Title: Protein abundance in Carboxydothermus ferrireducens cells grown on ferrihydrite (1 to 189 of 1139)

Carboxydothermus ferrireducens is a thermophilic, Gram-positive anaerobic bacterium that can respire insoluble iron minerals by passing electrons to the outside of the cell. Here it was grown at 65 °C with glycerol as electron donor and carbon source, and with amorphous Fe(III) oxide (ferrihydrite) as the electron acceptor, which the cells convert to magnetite. Crude extracts of cells harvested in late logarithmic growth were analysed. Multiheme c-type cytochromes exposed at the cell surface are thought to carry the electrons to the mineral.

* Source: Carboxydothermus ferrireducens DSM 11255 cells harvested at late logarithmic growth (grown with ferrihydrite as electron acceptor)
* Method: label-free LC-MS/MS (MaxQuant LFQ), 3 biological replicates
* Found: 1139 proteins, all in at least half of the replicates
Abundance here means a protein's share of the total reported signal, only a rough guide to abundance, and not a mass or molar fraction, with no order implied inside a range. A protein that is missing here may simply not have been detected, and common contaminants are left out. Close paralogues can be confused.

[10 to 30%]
* 2510418318CarfeDRAFT_00016800hypothetica – 2510418318 CarfeDRAFT_00016800 hypothetical protein

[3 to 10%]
* 2510416824CarfeDRAFT_00001700alaninedehy – 2510416824 CarfeDRAFT_00001700 alanine dehydrogenase
* 2510417224CarfeDRAFT_00005790glyceraldeh – 2510417224 CarfeDRAFT_00005790 glyceraldehyde-3-phosphate dehydrogenase, type I
* 2510417243CarfeDRAFT_00005980DoubledCXXC – 2510417243 CarfeDRAFT_00005980 Doubled CXXCH motif (Paired_CXXCH_1).
* 2510417292CarfeDRAFT_00006480Bacterialnu – 2510417292 CarfeDRAFT_00006480 Bacterial nucleoid DNA-binding protein

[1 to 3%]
* 2510417161CarfeDRAFT_00005140ABC-typemet – 2510417161 CarfeDRAFT_00005140 ABC-type metal ion transport system, periplasmic component/surface antigen
* 2510417965CarfeDRAFT_00013250glycerolkin – 2510417965 CarfeDRAFT_00013250 glycerol kinase
* 2510418669CarfeDRAFT_00020340chaperoninG – 2510418669 CarfeDRAFT_00020340 chaperonin GroL
* 2510418694CarfeDRAFT_00020600phosphatebi – 2510418694 CarfeDRAFT_00020600 phosphate binding protein
* 2510419169CarfeDRAFT_00025380phosphopyru – 2510419169 CarfeDRAFT_00025380 phosphopyruvate hydratase

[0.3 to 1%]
* 2510416689CarfeDRAFT_00000340ketol-acidr – 2510416689 CarfeDRAFT_00000340 ketol-acid reductoisomerase
* 2510416853CarfeDRAFT_00001990glutamatefo – 2510416853 CarfeDRAFT_00001990 glutamate formiminotransferase
* 2510416869CarfeDRAFT_00002150Glutamatesy – 2510416869 CarfeDRAFT_00002150 Glutamate synthase domain 2
* 2510416996CarfeDRAFT_00003450ABC-typeFe3 – 2510416996 CarfeDRAFT_00003450 ABC-type Fe3+-hydroxamate transport system, periplasmic component
* 2510417015CarfeDRAFT_00003660ABC-typetun – 2510417015 CarfeDRAFT_00003660 ABC-type tungstate transport system, permease component
* 2510417091CarfeDRAFT_000044205'-nucleoti – 2510417091 CarfeDRAFT_00004420 5-nucleotidase/2,3-cyclic phosphodiesterase and related esterases
* 2510417196CarfeDRAFT_00005510Formyltetra – 2510417196 CarfeDRAFT_00005510 Formyltetrahydrofolate synthetase
* 2510417215CarfeDRAFT_00005700ABC-typeoli – 2510417215 CarfeDRAFT_00005700 ABC-type oligopeptide transport system, periplasmic component
* 2510417267CarfeDRAFT_00006220Cytochromec – 2510417267 CarfeDRAFT_00006220 Cytochrome c bacterial./Cytochrome c552.
* 2510417675CarfeDRAFT_00010330Pyruvate:fe – 2510417675 CarfeDRAFT_00010330 Pyruvate:ferredoxin oxidoreductase and related 2-oxoacid:ferredoxin oxidoreductases, beta subunit
* 2510417676CarfeDRAFT_00010340Pyruvate:fe – 2510417676 CarfeDRAFT_00010340 Pyruvate:ferredoxin oxidoreductase and related 2-oxoacid:ferredoxin oxidoreductases, alpha subunit
* 2510417723CarfeDRAFT_00010810pyridoxal5' – 2510417723 CarfeDRAFT_00010810 pyridoxal 5-phosphate synthase, synthase subunit Pdx1
* 2510417726CarfeDRAFT_00010850D-3-phospho – 2510417726 CarfeDRAFT_00010850 D-3-phosphoglycerate dehydrogenase
* 2510418035CarfeDRAFT_00013960Flagellinan – 2510418035 CarfeDRAFT_00013960 Flagellin and related hook-associated proteins
* 2510418118CarfeDRAFT_00014800COdehydroge – 2510418118 CarfeDRAFT_00014800 CO dehydrogenase/CO-methylating acetyl-CoA synthase complex, beta subunit
* 2510418119CarfeDRAFT_00014810carbon-mono – 2510418119 CarfeDRAFT_00014810 carbon-monoxide dehydrogenase, catalytic subunit
* 2510418259CarfeDRAFT_00016210DoubledCXXC – 2510418259 CarfeDRAFT_00016210 Doubled CXXCH motif (Paired_CXXCH_1).
* 2510418301CarfeDRAFT_00016630ATPsynthase – 2510418301 CarfeDRAFT_00016630 ATP synthase, F0 subunit b
* 2510418303CarfeDRAFT_00016650protontrans – 2510418303 CarfeDRAFT_00016650 proton translocating ATP synthase, F1 alpha subunit
* 2510418305CarfeDRAFT_00016670ATPsynthase – 2510418305 CarfeDRAFT_00016670 ATP synthase, F1 beta subunit
* 2510418372CarfeDRAFT_00017340Uncharacter – 2510418372 CarfeDRAFT_00017340 Uncharacterized protein conserved in bacteria
* 2510418462CarfeDRAFT_00018240ABC-typebra – 2510418462 CarfeDRAFT_00018240 ABC-type branched-chain amino acid transport systems, periplasmic component
* 2510418639CarfeDRAFT_00020030Uncharacter – 2510418639 CarfeDRAFT_00020030 Uncharacterized ABC-type transport system, periplasmic component/surface lipoprotein
* 2510418668CarfeDRAFT_00020330cysteinesyn – 2510418668 CarfeDRAFT_00020330 cysteine synthase A
* 2510418670CarfeDRAFT_00020350Co-chaperon – 2510418670 CarfeDRAFT_00020350 Co-chaperonin GroES (HSP10)
* 2510418726CarfeDRAFT_00020930ABC-typebra – 2510418726 CarfeDRAFT_00020930 ABC-type branched-chain amino acid transport systems, periplasmic component
* 2510418773CarfeDRAFT_00021400ribosomalpr – 2510418773 CarfeDRAFT_00021400 ribosomal protein S5, bacterial/organelle type
* 2510418791CarfeDRAFT_00021580ribosomalpr – 2510418791 CarfeDRAFT_00021580 ribosomal protein S10, bacterial/organelle
* 2510418890CarfeDRAFT_00022590translation – 2510418890 CarfeDRAFT_00022590 translation elongation factor Ts
* 2510419026CarfeDRAFT_00023950looped-hing – 2510419026 CarfeDRAFT_00023950 looped-hinge helix DNA binding domain, AbrB family
* 2510419121CarfeDRAFT_00024900translation – 2510419121 CarfeDRAFT_00024900 translation elongation factor TU
* 2510419141CarfeDRAFT_00025100ATPaseswith – 2510419141 CarfeDRAFT_00025100 ATPases with chaperone activity, ATP-binding subunit
* 2510419171CarfeDRAFT_00025400vacuolar-ty – 2510419171 CarfeDRAFT_00025400 vacuolar-type H(+)-translocating pyrophosphatase
* 2510419190CarfeDRAFT_00025600Ribosomalpr – 2510419190 CarfeDRAFT_00025600 Ribosomal protein L10
* 2510419191CarfeDRAFT_00025610ribosomalpr – 2510419191 CarfeDRAFT_00025610 ribosomal protein L7/L12
* 2510419192CarfeDRAFT_00025620DNA-directe – 2510419192 CarfeDRAFT_00025620 DNA-directed RNA polymerase, beta subunit
* 2510419199CarfeDRAFT_00025690S-adenosylm – 2510419199 CarfeDRAFT_00025690 S-adenosylmethionine synthetase
* 2510419233CarfeDRAFT_00026030CRISPR-asso – 2510419233 CarfeDRAFT_00026030 CRISPR-associated protein Cas7/Csh2, subtype I-B/HMARI

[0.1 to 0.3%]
* 2510416676CarfeDRAFT_00000200ABC-typeami – 2510416676 CarfeDRAFT_00000200 ABC-type amino acid transport/signal transduction systems, periplasmic component/domain
* 2510416685CarfeDRAFT_00000300branched-ch – 2510416685 CarfeDRAFT_00000300 branched-chain amino acid aminotransferase, group I
* 2510416688CarfeDRAFT_00000330acetolactat – 2510416688 CarfeDRAFT_00000330 acetolactate synthase, small subunit
* 2510416691CarfeDRAFT_000003602-isopropyl – 2510416691 CarfeDRAFT_00000360 2-isopropylmalate synthase, bacterial type
* 2510416711CarfeDRAFT_00000570alanine--tR – 2510416711 CarfeDRAFT_00000570 alanine--tRNA ligase
* 2510416835CarfeDRAFT_00001810allantoinas – 2510416835 CarfeDRAFT_00001810 allantoinase
* 2510416842CarfeDRAFT_00001880Carbondioxi – 2510416842 CarfeDRAFT_00001880 Carbon dioxide concentrating mechanism/carboxysome shell protein
* 2510416870CarfeDRAFT_00002160glutaminesy – 2510416870 CarfeDRAFT_00002160 glutamine synthetase, type I
* 2510416936CarfeDRAFT_00002840Uncharacter – 2510416936 CarfeDRAFT_00002840 Uncharacterized conserved protein
* 2510416978CarfeDRAFT_00003270chaperonepr – 2510416978 CarfeDRAFT_00003270 chaperone protein DnaK
* 2510417009CarfeDRAFT_00003600gamma-gluta – 2510417009 CarfeDRAFT_00003600 gamma-glutamyl phosphate reductase
* 2510417058CarfeDRAFT_00004090ATP-depende – 2510417058 CarfeDRAFT_00004090 ATP-dependent Clp protease, proteolytic subunit ClpP
* 2510417059CarfeDRAFT_00004100triggerfact – 2510417059 CarfeDRAFT_00004100 trigger factor
* 2510417159CarfeDRAFT_00005120ABC-typemet – 2510417159 CarfeDRAFT_00005120 ABC-type metal ion transport system, ATPase component
* 2510417222CarfeDRAFT_00005770triosephosp – 2510417222 CarfeDRAFT_00005770 triosephosphate isomerase
* 2510417223CarfeDRAFT_000057803-phosphogl – 2510417223 CarfeDRAFT_00005780 3-phosphoglycerate kinase
* 2510417235CarfeDRAFT_00005900L-lactatede – 2510417235 CarfeDRAFT_00005900 L-lactate dehydrogenase (FMN-dependent) and related alpha-hydroxy acid dehydrogenases
* 2510417273CarfeDRAFT_00006290hypothetica – 2510417273 CarfeDRAFT_00006290 hypothetical protein
* 2510417296CarfeDRAFT_00006520Parvulin-li – 2510417296 CarfeDRAFT_00006520 Parvulin-like peptidyl-prolyl isomerase
* 2510417303CarfeDRAFT_00006590ribose-phos – 2510417303 CarfeDRAFT_00006590 ribose-phosphate pyrophosphokinase
* 2510417307CarfeDRAFT_00006630Transcripti – 2510417307 CarfeDRAFT_00006630 Transcriptional regulators
* 2510417346CarfeDRAFT_000070306 – 2510417346 CarfeDRAFT_00007030 6,7-dimethyl-8-ribityllumazine synthase
* 2510417371CarfeDRAFT_000072803-oxoacyl-( – 2510417371 CarfeDRAFT_00007280 3-oxoacyl-(acyl-carrier-protein) reductase
* 2510417385CarfeDRAFT_00007420ribosomalpr – 2510417385 CarfeDRAFT_00007420 ribosomal protein S16
* 2510417394CarfeDRAFT_00007510NADH-quinon – 2510417394 CarfeDRAFT_00007510 NADH-quinone oxidoreductase, B subunit
* 2510417396CarfeDRAFT_00007530NADH:ubiqui – 2510417396 CarfeDRAFT_00007530 NADH:ubiquinone oxidoreductase 49 kD subunit 7
* 2510417425CarfeDRAFT_00007820RNAchaperon – 2510417425 CarfeDRAFT_00007820 RNA chaperone Hfq
* 2510417481CarfeDRAFT_00008380Bacterialpr – 2510417481 CarfeDRAFT_00008380 Bacterial protein of unknown function (DUF948).
* 2510417491CarfeDRAFT_00008480Uncharacter – 2510417491 CarfeDRAFT_00008480 Uncharacterized flavoproteins
* 2510417499CarfeDRAFT_00008560Membranepro – 2510417499 CarfeDRAFT_00008560 Membrane protease subunits, stomatin/prohibitin homologs
* 2510417502CarfeDRAFT_00008590CoenzymeF39 – 2510417502 CarfeDRAFT_00008590 Coenzyme F390 synthetase
* 2510417674CarfeDRAFT_000103202-oxoacid:a – 2510417674 CarfeDRAFT_00010320 2-oxoacid:acceptor oxidoreductase, gamma subunit, pyruvate/2-ketoisovalerate family
* 2510417684CarfeDRAFT_00010420ribosomalpr – 2510417684 CarfeDRAFT_00010420 ribosomal protein S6
* 2510417695CarfeDRAFT_00010530Aspartylami – 2510417695 CarfeDRAFT_00010530 Aspartyl aminopeptidase
* 2510417797CarfeDRAFT_00011560Uncharacter – 2510417797 CarfeDRAFT_00011560 Uncharacterized protein conserved in bacteria
* 2510417862CarfeDRAFT_00012220DivIVAdomai – 2510417862 CarfeDRAFT_00012220 DivIVA domain
* 2510417886CarfeDRAFT_00012460celldivisio – 2510417886 CarfeDRAFT_00012460 cell division protein FtsZ
* 2510417964CarfeDRAFT_00013240glycerol-3- – 2510417964 CarfeDRAFT_00013240 glycerol-3-phosphate dehydrogenase, anaerobic, A subunit
* 2510418008CarfeDRAFT_00013680OAH/OASsulf – 2510418008 CarfeDRAFT_00013680 OAH/OAS sulfhydrylase
* 2510418014CarfeDRAFT_00013750smallGTP-bi – 2510418014 CarfeDRAFT_00013750 small GTP-binding protein domain
* 2510418078CarfeDRAFT_00014390Methyl-acce – 2510418078 CarfeDRAFT_00014390 Methyl-accepting chemotaxis protein
* 2510418107CarfeDRAFT_000146905 – 2510418107 CarfeDRAFT_00014690 5,10-methylenetetrahydrofolate reductase
* 2510418108CarfeDRAFT_00014700Methylene-t – 2510418108 CarfeDRAFT_00014700 Methylene-tetrahydrofolate reductase C terminal.
* 2510418110CarfeDRAFT_00014720Pyridinenuc – 2510418110 CarfeDRAFT_00014720 Pyridine nucleotide-disulphide oxidoreductase.
* 2510418113CarfeDRAFT_00014750Pterinbindi – 2510418113 CarfeDRAFT_00014750 Pterin binding enzyme.
* 2510418114CarfeDRAFT_00014760COdehydroge – 2510418114 CarfeDRAFT_00014760 CO dehydrogenase/acetyl-CoA synthase delta subunit (corrinoid Fe-S protein)
* 2510418117CarfeDRAFT_00014790COdehydroge – 2510418117 CarfeDRAFT_00014790 CO dehydrogenase/acetyl-CoA synthase gamma subunit (corrinoid Fe-S protein)
* 2510418208CarfeDRAFT_00015700ribosomalpr – 2510418208 CarfeDRAFT_00015700 ribosomal protein S15, bacterial/organelle
* 2510418258CarfeDRAFT_00016200BacterialSH – 2510418258 CarfeDRAFT_00016200 Bacterial SH3 domain.
* 2510418302CarfeDRAFT_00016640ATPsynthase – 2510418302 CarfeDRAFT_00016640 ATP synthase, F1 delta subunit
* 2510418306CarfeDRAFT_00016680ATPsynthase – 2510418306 CarfeDRAFT_00016680 ATP synthase, F1 epsilon subunit (delta in mitochondria)
* 2510418329CarfeDRAFT_00016910ABC-typedip – 2510418329 CarfeDRAFT_00016910 ABC-type dipeptide transport system, periplasmic component
* 2510418369CarfeDRAFT_00017310conservedhy – 2510418369 CarfeDRAFT_00017310 conserved hypothetical protein YmdA/YtgF
* 2510418377CarfeDRAFT_00017390inosine-5'- – 2510418377 CarfeDRAFT_00017390 inosine-5-monophosphate dehydrogenase
* 2510418493CarfeDRAFT_00018560Rrf2familyp – 2510418493 CarfeDRAFT_00018560 Rrf2 family protein
* 2510418494CarfeDRAFT_00018570cysteinedes – 2510418494 CarfeDRAFT_00018570 cysteine desulfurase NifS
* 2510418615CarfeDRAFT_00019790protein-exp – 2510418615 CarfeDRAFT_00019790 protein-export membrane protein, SecD/SecF family
* 2510418687CarfeDRAFT_00020530Aldehyde:fe – 2510418687 CarfeDRAFT_00020530 Aldehyde:ferredoxin oxidoreductase
* 2510418691CarfeDRAFT_00020570fructose-1 – 2510418691 CarfeDRAFT_00020570 fructose-1,6-bisphosphatase, class II
* 2510418742CarfeDRAFT_00021090argininosuc – 2510418742 CarfeDRAFT_00021090 argininosuccinate synthase
* 2510418755CarfeDRAFT_00021220Ribosomalpr – 2510418755 CarfeDRAFT_00021220 Ribosomal protein S9
* 2510418756CarfeDRAFT_00021230ribosomalpr – 2510418756 CarfeDRAFT_00021230 ribosomal protein L13, bacterial type
* 2510418763CarfeDRAFT_00021300DNA-directe – 2510418763 CarfeDRAFT_00021300 DNA-directed RNA polymerase, alpha subunit, bacterial and chloroplast-type
* 2510418764CarfeDRAFT_00021310ribosomalpr – 2510418764 CarfeDRAFT_00021310 ribosomal protein S4, bacterial/organelle type
* 2510418765CarfeDRAFT_0002132030Sribosoma – 2510418765 CarfeDRAFT_00021320 30S ribosomal protein S11
* 2510418766CarfeDRAFT_0002133030Sribosoma – 2510418766 CarfeDRAFT_00021330 30S ribosomal protein S13
* 2510418771CarfeDRAFT_00021380ribosomalpr – 2510418771 CarfeDRAFT_00021380 ribosomal protein L15, bacterial/organelle
* 2510418775CarfeDRAFT_00021420ribosomalpr – 2510418775 CarfeDRAFT_00021420 ribosomal protein L6, bacterial type
* 2510418778CarfeDRAFT_00021450Ribosomalpr – 2510418778 CarfeDRAFT_00021450 Ribosomal protein L5
* 2510418779CarfeDRAFT_00021460ribosomalpr – 2510418779 CarfeDRAFT_00021460 ribosomal protein L24, bacterial/organelle
* 2510418780CarfeDRAFT_00021470ribosomalpr – 2510418780 CarfeDRAFT_00021470 ribosomal protein L14, bacterial/organelle
* 2510418782CarfeDRAFT_00021490ribosomalpr – 2510418782 CarfeDRAFT_00021490 ribosomal protein L29
* 2510418784CarfeDRAFT_00021510ribosomalpr – 2510418784 CarfeDRAFT_00021510 ribosomal protein S3, bacterial type
* 2510418785CarfeDRAFT_00021520ribosomalpr – 2510418785 CarfeDRAFT_00021520 ribosomal protein L22, bacterial type
* 2510418787CarfeDRAFT_00021540ribosomalpr – 2510418787 CarfeDRAFT_00021540 ribosomal protein L2, bacterial/organellar
* 2510418790CarfeDRAFT_0002157050Sribosoma – 2510418790 CarfeDRAFT_00021570 50S ribosomal protein L3, bacterial
* 2510418798CarfeDRAFT_00021650Uncharacter – 2510418798 CarfeDRAFT_00021650 Uncharacterized conserved protein
* 2510418825CarfeDRAFT_00021930acetolactat – 2510418825 CarfeDRAFT_00021930 acetolactate synthase, small subunit
* 2510418891CarfeDRAFT_00022600ribosomalpr – 2510418891 CarfeDRAFT_00022600 ribosomal protein S2, bacterial type
* 2510418892CarfeDRAFT_00022610GTP-sensing – 2510418892 CarfeDRAFT_00022610 GTP-sensing transcriptional pleiotropic repressor CodY
* 2510418910CarfeDRAFT_00022790CoenzymeF42 – 2510418910 CarfeDRAFT_00022790 Coenzyme F420 hydrogenase/dehydrogenase, beta subunit C terminus.
* 2510418911CarfeDRAFT_00022800hypothetica – 2510418911 CarfeDRAFT_00022800 hypothetical protein
* 2510418912CarfeDRAFT_000228102-polypreny – 2510418912 CarfeDRAFT_00022810 2-polyprenylphenol hydroxylase and related flavodoxin oxidoreductases
* 2510418992CarfeDRAFT_00023610stageIVspor – 2510418992 CarfeDRAFT_00023610 stage IV sporulation protein A
* 2510418999CarfeDRAFT_00023680aspartateki – 2510418999 CarfeDRAFT_00023680 aspartate kinase, monofunctional class
* 2510419053CarfeDRAFT_00024220CRISPRtypeI – 2510419053 CarfeDRAFT_00024220 CRISPR type III-A/MTUBE-associated protein Csm2
* 2510419168CarfeDRAFT_000253702 – 2510419168 CarfeDRAFT_00025370 2,3-bisphosphoglycerate-independent phosphoglycerate mutase
* 2510419188CarfeDRAFT_0002558050Sribosoma – 2510419188 CarfeDRAFT_00025580 50S ribosomal protein L11
* 2510419189CarfeDRAFT_00025590ribosomalpr – 2510419189 CarfeDRAFT_00025590 ribosomal protein L1, bacterial/chloroplast
* 2510419193CarfeDRAFT_00025630DNA-directe – 2510419193 CarfeDRAFT_00025630 DNA-directed RNA polymerase, beta subunit, predominant form/DNA-directed RNA polymerase, beta subunit
* 2510419196CarfeDRAFT_00025660ribosomalpr – 2510419196 CarfeDRAFT_00025660 ribosomal protein S7, bacterial/organelle
* 2510419197CarfeDRAFT_00025670translation – 2510419197 CarfeDRAFT_00025670 translation elongation factor EF-G
* 2510419249CarfeDRAFT_00026190Uncharacter – 2510419249 CarfeDRAFT_00026190 Uncharacterized protein conserved in bacteria

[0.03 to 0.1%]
* 2510416687CarfeDRAFT_00000320acetolactat – 2510416687 CarfeDRAFT_00000320 acetolactate synthase, large subunit, biosynthetic type
* 2510416690CarfeDRAFT_00000350acetolactat – 2510416690 CarfeDRAFT_00000350 acetolactate synthase, large subunit, biosynthetic type
* 2510416788CarfeDRAFT_00001340chorismates – 2510416788 CarfeDRAFT_00001340 chorismate synthase
* 2510416833CarfeDRAFT_00001790ribonucleos – 2510416833 CarfeDRAFT_00001790 ribonucleoside-diphosphate reductase, adenosylcobalamin-dependent
* 2510416886CarfeDRAFT_00002320ACTdomain-c – 2510416886 CarfeDRAFT_00002320 ACT domain-containing protein
* 2510416889CarfeDRAFT_00002350NADH:ubiqui – 2510416889 CarfeDRAFT_00002350 NADH:ubiquinone oxidoreductase, NADH-binding (51 kD) subunit
* 2510416891CarfeDRAFT_00002370formatedehy – 2510416891 CarfeDRAFT_00002370 formate dehydrogenase, alpha subunit, archaeal-type
* 2510416913CarfeDRAFT_00002600pyridoxal-p – 2510416913 CarfeDRAFT_00002600 pyridoxal-phosphate dependent TrpB-like enzyme
* 2510416924CarfeDRAFT_00002710nicotinate- – 2510416924 CarfeDRAFT_00002710 nicotinate-nucleotide--dimethylbenzimidazole phosphoribosyltransferase
* 2510416950CarfeDRAFT_00002980pyruvate – 2510416950 CarfeDRAFT_00002980 pyruvate, phosphate dikinase
* 2510416962CarfeDRAFT_00003110L-lactatetr – 2510416962 CarfeDRAFT_00003110 L-lactate transport
* 2510417020CarfeDRAFT_00003710ribosomalpr – 2510417020 CarfeDRAFT_00003710 ribosomal protein L27
* 2510417047CarfeDRAFT_00003980AT-richDNA- – 2510417047 CarfeDRAFT_00003980 AT-rich DNA-binding protein
* 2510417146CarfeDRAFT_00004980hypothetica – 2510417146 CarfeDRAFT_00004980 hypothetical protein
* 2510417169CarfeDRAFT_00005220sulfiteredu – 2510417169 CarfeDRAFT_00005220 sulfite reductase, dissimilatory-type alpha subunit
* 2510417170CarfeDRAFT_00005230sulfiteredu – 2510417170 CarfeDRAFT_00005230 sulfite reductase, dissimilatory-type beta subunit
* 2510417179CarfeDRAFT_00005320Predictedme – 2510417179 CarfeDRAFT_00005320 Predicted membrane protein
* 2510417395CarfeDRAFT_00007520NADH(orF420 – 2510417395 CarfeDRAFT_00007520 NADH (or F420H2) dehydrogenase, subunit C
* 2510417398CarfeDRAFT_00007550NADH-quinon – 2510417398 CarfeDRAFT_00007550 NADH-quinone oxidoreductase, chain I
* 2510417443CarfeDRAFT_00008000succinatede – 2510417443 CarfeDRAFT_00008000 succinate dehydrogenase or fumarate reductase, flavoprotein subunitGram-negative/mitochondrial subgroup
* 2510417524CarfeDRAFT_00008810RNDfamilyef – 2510417524 CarfeDRAFT_00008810 RND family efflux transporter, MFP subunit
* 2510417725CarfeDRAFT_00010840Serine-pyru – 2510417725 CarfeDRAFT_00010840 Serine-pyruvate aminotransferase/archaeal aspartate aminotransferase
* 2510417727CarfeDRAFT_00010860seryl-tRNAs – 2510417727 CarfeDRAFT_00010860 seryl-tRNA synthetase
* 2510417740CarfeDRAFT_00010990Dissimilato – 2510417740 CarfeDRAFT_00010990 Dissimilatory sulfite reductase (desulfoviridin), alpha and beta subunits
* 2510417742CarfeDRAFT_00011010O-acetylhom – 2510417742 CarfeDRAFT_00011010 O-acetylhomoserine sulfhydrylase
* 2510417962CarfeDRAFT_00013220glycerol-3- – 2510417962 CarfeDRAFT_00013220 glycerol-3-phosphate dehydrogenase, anaerobic, C subunit
* 2510417963CarfeDRAFT_00013230Anaerobicgl – 2510417963 CarfeDRAFT_00013230 Anaerobic glycerol-3-phosphate dehydrogenase
* 2510418019CarfeDRAFT_00013800Methyl-acce – 2510418019 CarfeDRAFT_00013800 Methyl-accepting chemotaxis protein
* 2510418021CarfeDRAFT_00013820Chemotaxisp – 2510418021 CarfeDRAFT_00013820 Chemotaxis protein histidine kinase and related kinases
* 2510418116CarfeDRAFT_00014780Uncharacter – 2510418116 CarfeDRAFT_00014780 Uncharacterized metal-binding protein
* 2510418357CarfeDRAFT_00017190dihydrodipi – 2510418357 CarfeDRAFT_00017190 dihydrodipicolinate synthase
* 2510418367CarfeDRAFT_00017290proteinRecA – 2510418367 CarfeDRAFT_00017290 protein RecA
* 2510418612CarfeDRAFT_00019760Uncharacter – 2510418612 CarfeDRAFT_00019760 Uncharacterized conserved protein
* 2510418617CarfeDRAFT_00019810preproteint – 2510418617 CarfeDRAFT_00019810 preprotein translocase, YajC subunit
* 2510418762CarfeDRAFT_00021290ribosomalpr – 2510418762 CarfeDRAFT_00021290 ribosomal protein L17
* 2510418776CarfeDRAFT_00021430Ribosomalpr – 2510418776 CarfeDRAFT_00021430 Ribosomal protein S8
* 2510418786CarfeDRAFT_00021530ribosomalpr – 2510418786 CarfeDRAFT_00021530 ribosomal protein S19, bacterial/organelle
* 2510418788CarfeDRAFT_00021550Ribosomalpr – 2510418788 CarfeDRAFT_00021550 Ribosomal protein L23
* 2510418802CarfeDRAFT_00021690phenylalany – 2510418802 CarfeDRAFT_00021690 phenylalanyl-tRNA synthetase, beta subunit, non-spirochete bacterial
* 2510418810CarfeDRAFT_00021780threonyl-tR – 2510418810 CarfeDRAFT_00021780 threonyl-tRNA synthetase
* 2510418847CarfeDRAFT_00022150Transcripti – 2510418847 CarfeDRAFT_00022150 Transcriptional regulator
* 2510418904CarfeDRAFT_00022730hypothetica – 2510418904 CarfeDRAFT_00022730 hypothetical protein
* 2510418907CarfeDRAFT_00022760Heterodisul – 2510418907 CarfeDRAFT_00022760 Heterodisulfide reductase, subunit A and related polyferredoxins
* 2510418948CarfeDRAFT_00023170aspartyl/gl – 2510418948 CarfeDRAFT_00023170 aspartyl/glutamyl-tRNA(Asn/Gln) amidotransferase, C subunit
* 2510418996CarfeDRAFT_00023650Homoserined – 2510418996 CarfeDRAFT_00023650 Homoserine dehydrogenase
* 2510419005CarfeDRAFT_00023740Rubrerythri – 2510419005 CarfeDRAFT_00023740 Rubrerythrin
* 2510419195CarfeDRAFT_00025650ribosomalpr – 2510419195 CarfeDRAFT_00025650 ribosomal protein S12, bacterial/organelle
* 2510419242CarfeDRAFT_00026120CRISPR-asso – 2510419242 CarfeDRAFT_00026120 CRISPR-associated protein Cas7/Cst2/DevR, subtype I-B/TNEAP

A multiheme c-type cytochrome with doubled CXXCH heme-binding motifs is the second most abundant protein, consistent with a major role in electron transfer to the mineral. Glycerol kinase, glyceraldehyde-3-phosphate dehydrogenase and enolase rank high, reflecting growth on glycerol. Substrate-binding proteins for phosphate, tungstate and metal ions are also prominent; iron oxides bind such ions strongly, so they may be scarce for the cells, but this is an interpretation. Values are relative iBAQ mole percentages of total protein in each sample, so they are shares rather than absolute amounts.